== Equus caballus OPLAH (5-oxoprolinase (ATP-hydrolysing)) [A0A9L0RMX3] ==

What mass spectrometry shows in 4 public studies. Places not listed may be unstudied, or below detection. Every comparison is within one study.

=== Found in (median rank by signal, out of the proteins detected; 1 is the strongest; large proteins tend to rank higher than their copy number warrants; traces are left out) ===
* left atrium  no. 350 of 3100 (3 studies, 260 to 860)
* left ventricle  no. 480 of 3600 (2 studies, 310 to 650)
* right atrium  no. 510 of 3900 (2 studies, 310 to 710)
* uterine fluid  no. 180 of 360 (1 study)
* right ventricle  no. 700 of 4600 (1 study)